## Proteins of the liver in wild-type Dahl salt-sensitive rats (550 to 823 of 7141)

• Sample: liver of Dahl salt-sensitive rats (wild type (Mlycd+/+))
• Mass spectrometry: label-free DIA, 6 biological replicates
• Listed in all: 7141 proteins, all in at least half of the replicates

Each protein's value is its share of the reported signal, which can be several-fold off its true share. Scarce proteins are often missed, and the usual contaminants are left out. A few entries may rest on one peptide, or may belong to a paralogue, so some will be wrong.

| rank | gene name | accession | share (ppm) |
| --- | --- | --- | --- |
| 550 | Fgg | P02680 | 290 |
| 551 | Uqcr10 | B2RYX1 | 290 |
| 552 | Asgr1 | P02706 | 290 |
| 553 | Kmo | O88867 | 280 |
| 554 | Sts | P15589 | 280 |
| 555 | Tln1 | G3V852 | 280 |
| 556 | Macroh2a1 | Q02874 | 280 |
| 557 | Rps11 | P62282 | 280 |
| 558 | Aars1 | P50475 | 280 |
| 559 | Cap1 | Q08163 | 280 |
| 560 | Pdcd6ip | Q9QZA2 | 280 |
| 561 | Ugt2b34l1 | F1LTB8 | 280 |
| 562 | Phyh | P57093 | 280 |
| 563 | Maoa | P21396 | 280 |
| 564 | C1qbp | O35796 | 270 |
| 565 | Pa2g4 | Q6AYD3 | 270 |
| 566 | Apoa1 | P04639 | 270 |
| 567 | Nit1 | Q7TQ94 | 270 |
| 568 | Acad9 | B1WC61 | 270 |
| 569 | Srsf1 | D4A9L2 | 270 |
| 570 | Rps17 | P04644 | 270 |
| 571 | Actn4 | Q9QXQ0 | 270 |
| 572 | Hprt1 | P27605 | 270 |
| 573 | Hpx | P20059 | 270 |
| 574 | Reep6 | Q5XI60 | 270 |
| 575 | Amt | A0A8I6A0K6 | 270 |
| 576 | Gss | P46413 | 270 |
| 577 | Cox7a2l | A0A8I6AAY1 | 270 |
| 578 | Arcn1 | Q66H80 | 270 |
| 579 | Adi1 | Q562C9 | 270 |
| 580 | Bphl | F7FBS0 | 270 |
| 581 | Ndufs2 | Q641Y2 | 260 |
| 582 | Decr2 | Q9Z2M4 | 260 |
| 583 | H6pd | D4A7D7 | 260 |
| 584 | Tpm3 | Q63610 | 260 |
| 585 | Cyp2e1 | P05182 | 260 |
| 586 | Aldh1a2 | Q63639 | 260 |
| 587 | Vat1 | Q3MIE4 | 260 |
| 588 | Ndufa6 | D4A3V2 | 260 |
| 589 | Uqcrq | Q7TQ16 | 260 |
| 590 | Gnmt | P13255 | 260 |
| 591 | Prxl2a | Q6AXX6 | 260 |
| 592 | Agxt2 | Q64565 | 260 |
| 593 | Ndufs7 | F7ELE5 | 260 |
| 594 | Mtdh | Q9Z1W6 | 260 |
| 595 | Papss2 | B5DFH4 | 260 |
| 596 | Fdxr | P56522 | 260 |
| 597 | Nucb2 | Q9JI85 | 260 |
| 598 | Nampt | Q80Z29 | 250 |
| 599 | Urad | M0RCU5 | 250 |
| 600 | Rpl18a | P62718 | 250 |
| 601 | Pdxkl1 | A0A8I6AAM1 | 250 |
| 602 | Hibadh | P29266 | 250 |
| 603 | Aldh5a1 | P51650 | 250 |
| 604 | Vtn | Q7TQ11 | 250 |
| 605 | Lonp1 | Q924S5 | 250 |
| 606 | Ube2n | Q9EQX9 | 250 |
| 607 | Stip1 | O35814 | 250 |
| 608 | Mif | P30904 | 250 |
| 609 | Dnajb11 | Q6TUG0 | 250 |
| 610 | Srsf3 | A0A8I6A2P1 | 250 |
| 611 | Rpl5 | P09895 | 250 |
| 612 | Psmd13 | B0BN93 | 250 |
| 613 | Myl6 | Q64119 | 250 |
| 614 | Cct4 | Q7TPB1 | 250 |
| 615 | Nipsnap1 | G3V728 | 250 |
| 616 | Mogs | O88941 | 250 |
| 617 | Capza1 | B2GUZ5 | 240 |
| 618 | G6pdx | P05370 | 240 |
| 619 | Nedd4 | Q62940 | 240 |
| 620 | LOC120093108 | M0R4N4 | 240 |
| 621 | Pdzk1 | Q9JJ40 | 240 |
| 622 | Anxa5 | P14668 | 240 |
| 623 | Pgrmc2 | Q5XIU9 | 240 |
| 624 | Ndufa9 | Q5BK63 | 240 |
| 625 | Dars1 | P15178 | 240 |
| 626 | Ube2v2 | Q7M767 | 240 |
| 627 | Acadsb | P70584 | 240 |
| 628 | Urah | D3ZCS9 | 230 |
| 629 | Iqgap2 | A0A8I6AM38 | 230 |
| 630 | M0RD03 | M0RD03 | 230 |
| 631 | Ddx17 | E9PT29 | 230 |
| 632 | Dhcr7 | Q9Z2Z8 | 230 |
| 633 | Agmat | Q0D2L3 | 230 |
| 634 | Pck1 | P07379 | 230 |
| 635 | Immt | Q3KR86 | 230 |
| 636 | Hmgb1 | P63159 | 230 |
| 637 | Hnrnpdl | Q3SWU3 | 230 |
| 638 | Copb1 | P23514 | 230 |
| 639 | Soat2 | Q7TQM4 | 230 |
| 640 | Gda | Q9WTT6 | 230 |
| 641 | Tars1 | Q5XHY5 | 230 |
| 642 | Rab18 | Q5EB77 | 230 |
| 643 | Aldoa | P05065 | 230 |
| 644 | Hint2 | D4AB01 | 230 |
| 645 | Wdr1 | Q5RKI0 | 230 |
| 646 | Ndufb5 | D4A565 | 230 |
| 647 | Sec31a | Q9Z2Q1 | 230 |
| 648 | Fn1 | P04937 | 230 |
| 649 | Glod4 | Q5I0D1 | 230 |
| 650 | Ddc | P14173 | 230 |
| 651 | Khsrp | Q99PF5 | 230 |
| 652 | Galm | Q66HG4 | 230 |
| 653 | Ndufs3 | D3ZG43 | 230 |
| 654 | B2m | P07151 | 220 |
| 655 | Fkbp4 | Q9QVC8 | 220 |
| 656 | Cisd1 | B0K020 | 220 |
| 657 | Mlec | Q5FVQ4 | 220 |
| 658 | Mccc1 | Q5I0C3 | 220 |
| 659 | Flnb | A0A0G2JXT8 | 220 |
| 660 | Gclc | P19468 | 220 |
| 661 | B0BNJ4 | B0BNJ4 | 220 |
| 662 | Acy1a | Q6AYS7 | 220 |
| 663 | Copz1 | A0A8I6GK73 | 220 |
| 664 | Ogdh | Q5XI78 | 220 |
| 665 | Ehd3 | Q8R491 | 220 |
| 666 | Capzb | Q5XI32 | 220 |
| 667 | A0A8I6A0B7 | A0A8I6A0B7 | 220 |
| 668 | As3mt | Q8VHT6 | 220 |
| 669 | Echdc3 | Q3MIE0 | 220 |
| 670 | Ap2b1 | P62944 | 220 |
| 671 | Cyp4a2 | P20816 | 220 |
| 672 | Ak3 | P29411 | 220 |
| 673 | Rnaseh2b | Q5XI96 | 220 |
| 674 | Retsat | Q8VHE9 | 210 |
| 675 | Apob | Q7TMA5 | 210 |
| 676 | Q5VLR5 | Q5VLR5 | 210 |
| 677 | Rab1A | Q6NYB7 | 210 |
| 678 | Pccb | P07633 | 210 |
| 679 | Gstt3 | A0A8I5ZLR0 | 210 |
| 680 | Vps35 | G3V8A5 | 210 |
| 681 | Tmed10 | Q63584 | 210 |
| 682 | Rpl8 | P62919 | 210 |
| 683 | Dhtkd1 | Q4KLP0 | 210 |
| 684 | Tmem33 | Q9Z142 | 210 |
| 685 | Rpl23 | P62832 | 210 |
| 686 | Pi4ka | O08662 | 210 |
| 687 | Gys2 | P17625 | 210 |
| 688 | Usp5 | D3ZVQ0 | 210 |
| 689 | Rps21 | P05765 | 210 |
| 690 | Sptan1 | P16086 | 200 |
| 691 | Vapa | Q9Z270 | 200 |
| 692 | Fgb | P14480 | 200 |
| 693 | A0A8I5ZNE7 | A0A8I5ZNE7 | 200 |
| 694 | Acp1 | P41498 | 200 |
| 695 | Capza2 | Q3T1K5 | 200 |
| 696 | Sec14l2 | Q99MS0 | 200 |
| 697 | Rps28 | P62859 | 200 |
| 698 | Kyat1 | Q08415 | 200 |
| 699 | Ergic1 | F1LU48 | 200 |
| 700 | Cand1 | P97536 | 200 |
| 701 | Atp5pf | P21571 | 200 |
| 702 | Ghitm | Q5XIA8 | 200 |
| 703 | Cox7a2 | P35171 | 200 |
| 704 | Mug2 | Q6IE52 | 200 |
| 705 | Ndufb3 | A0A8I5Y9A4 | 200 |
| 706 | Ganab | D3ZAN3 | 200 |
| 707 | Plec | P30427 | 200 |
| 708 | Cnpy2 | A0JN30 | 200 |
| 709 | Ddx39b | Q63413 | 200 |
| 710 | Aass | A2VCW9 | 200 |
| 711 | Rpl38 | P63174 | 200 |
| 712 | Mmut | D3ZKG1 | 200 |
| 713 | Eif3g | Q5RK09 | 200 |
| 714 | Atl3 | Q0ZHH6 | 200 |
| 715 | Hsp90aa1-ps16 | A0A8I5ZQP6 | 200 |
| 716 | Txnl1 | Q920J4 | 200 |
| 717 | Cpox | Q3B7D0 | 200 |
| 718 | Crp | P48199 | 200 |
| 719 | Echdc2 | D3ZIL6 | 200 |
| 720 | Etf1 | Q5U2Q7 | 200 |
| 721 | Ldhal6b | Q7TNA8 | 200 |
| 722 | Xylb | Q3MIF4 | 200 |
| 723 | D3ZXP3 | D3ZXP3 | 190 |
| 724 | Ddx3x | D4ADE8 | 190 |
| 725 | Adk | Q64640 | 190 |
| 726 | Eprs1 | A0A8I6GJ92 | 190 |
| 727 | Arf6 | P62332 | 190 |
| 728 | Uso1 | P41542 | 190 |
| 729 | Slc16a1 | P53987 | 190 |
| 730 | Q4V8E2 | Q4V8E2 | 190 |
| 731 | Esd | B0BNE5 | 190 |
| 732 | Psme2 | Q63798 | 190 |
| 733 | Cyp2c12 | P11510 | 190 |
| 734 | Ndufs4 | Q5XIF3 | 190 |
| 735 | A0A8I5ZKV9 | A0A8I5ZKV9 | 190 |
| 736 | Psma5 | P34064 | 190 |
| 737 | Nme1 | Q05982 | 190 |
| 738 | Rpl35a | P04646 | 190 |
| 739 | Arpc2 | P85970 | 190 |
| 740 | Arhgdia | Q5XI73 | 190 |
| 741 | Cox6a1 | P10818 | 190 |
| 742 | Atox1 | Q9WUC4 | 190 |
| 743 | Dnpep | A0A8I6A8L3 | 190 |
| 744 | Tuba4a | Q5XIF6 | 190 |
| 745 | Vdac3 | Q9R1Z0 | 190 |
| 746 | Sult2a6 | P22789 | 180 |
| 747 | Tbca | Q6PEC1 | 180 |
| 748 | A0A0G2JUZ5 | A0A0G2JUZ5 | 180 |
| 749 | Spr | P18297 | 180 |
| 750 | Acss2 | A0A8I6GJ11 | 180 |
| 751 | Or12d17 | Q6ZMA0 | 180 |
| 752 | Ap2a2 | P18484 | 180 |
| 753 | Hnrnpr | Q566E4 | 180 |
| 754 | Eif3a | Q1JU68 | 180 |
| 755 | Blvra | P46844 | 180 |
| 756 | Glyctk | Q0VGK3 | 180 |
| 757 | Hnrnpm | Q62826 | 180 |
| 758 | Baiap2l1 | Q3KR97 | 180 |
| 759 | Uggt1 | Q9JLA3 | 180 |
| 760 | Abcg3 | A0A8I6A0D0 | 180 |
| 761 | Manf | P0C5H9 | 180 |
| 762 | Psmd2 | Q4FZT9 | 180 |
| 763 | Mlycd | Q920F5 | 180 |
| 764 | Agmo | A0JPQ8 | 180 |
| 765 | Cyp2d3 | P12938 | 180 |
| 766 | Ugt2b1 | P09875 | 180 |
| 767 | Nfs1 | Q99P39 | 180 |
| 768 | Mccc2 | Q5XIT9 | 180 |
| 769 | Aox1 | Q9Z0U5 | 180 |
| 770 | Clta | P08081 | 170 |
| 771 | Hsph1 | Q66HA8 | 170 |
| 772 | Sptbn1 | G3V6S0 | 170 |
| 773 | Slc25a15 | A0A0G2K309 | 170 |
| 774 | Kpnb1 | P52296 | 170 |
| 775 | Uba1 | Q5U300 | 170 |
| 776 | Rpl37a | P61515 | 170 |
| 777 | Gfus | G3V762 | 170 |
| 778 | Cd59 | P27274 | 170 |
| 779 | Fkbp3 | G3V6L9 | 170 |
| 780 | Ap2m1 | P84092 | 170 |
| 781 | Abcc6 | O88269 | 170 |
| 782 | Gclm | P48508 | 170 |
| 783 | Igtp | A0A8I5ZSB0 | 170 |
| 784 | Fkbp2 | A0A8I6GH88 | 170 |
| 785 | Mgst2 | A0A8I5ZLK2 | 170 |
| 786 | Rpl39 | P62893 | 170 |
| 787 | Cyp4a14 | P20817 | 170 |
| 788 | Q63010 | Q63010 | 170 |
| 789 | Akr1b7 | Q5RJP0 | 170 |
| 790 | Herc6 | F1LPM8 | 170 |
| 791 | Glo1 | Q6P7Q4 | 170 |
| 792 | Sorbs2 | O35413 | 170 |
| 793 | Nudc | Q63525 | 170 |
| 794 | Mug6 | A0A8I6AG69 | 170 |
| 795 | Fus | Q5PQK2 | 170 |
| 796 | Anp32a | P49911 | 170 |
| 797 | Ppa2 | D4A830 | 170 |
| 798 | Gars1 | Q5I0G4 | 170 |
| 799 | Kars1 | Q5XIM7 | 170 |
| 800 | Abcd3 | P16970 | 170 |
| 801 | Fads1 | Q920R3 | 170 |
| 802 | Elavl1 | B5DF91 | 170 |
| 803 | Fmo5 | Q8K4C0 | 170 |
| 804 | Mtap | A0A0G2K583 | 170 |
| 805 | Snx3 | Q5U211 | 170 |
| 806 | Arpc1b | O88656 | 170 |
| 807 | Cluh | A0A0U1RRV5 | 160 |
| 808 | Ube2d3 | P61078 | 160 |
| 809 | Pfkfb1 | P07953 | 160 |
| 810 | Naca | M0R9L0 | 160 |
| 811 | Sumo2/Sumo3 | P61959 | 160 |
| 812 | Psmc5 | P62198 | 160 |
| 813 | Sub1 | Q63396 | 160 |
| 814 | Apoo | M0R7V3 | 160 |
| 815 | Bsg | P26453 | 160 |
| 816 | Txnrd1 | O89049 | 160 |
| 817 | Psmd5 | G3V8G2 | 160 |
| 818 | Rab2a | P05712 | 160 |
| 819 | Tagln2 | Q5XFX0 | 160 |
| 820 | Calu | O35783 | 160 |
| 821 | Lypla1 | P70470 | 160 |
| 822 | Ptgr2 | Q5BK81 | 160 |
| 823 | Srsf7 | A0A8I6AFZ5 | 160 |